Mus musculus Insl6 – Insulin-like peptide INSL6 [Q9QY05]

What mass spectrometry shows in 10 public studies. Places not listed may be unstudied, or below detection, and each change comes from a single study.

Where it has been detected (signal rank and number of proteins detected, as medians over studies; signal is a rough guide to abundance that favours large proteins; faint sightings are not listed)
• sperm	#460 of 4200 (3 studies, 140 to 930)
• round spermatids	#2300 of 6100 (2 studies, 1700 to 2900)
• testis	#2500 of 5900 (3 studies, 1900 to 3600)

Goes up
• sorted male germ cells from mouse testis | round spermatids vs late diplotene spermatocytes | 6.4x (n=3)

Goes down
• sperm from the cauda epididymis of 8-week-old male mice | Tmem232 knockout vs wild type | 2.6x (n=3)
• testis of six-week-old male C57 mice | NHWD870 (4 mg/kg, 3 weeks) vs untreated | 1.5x (n=3)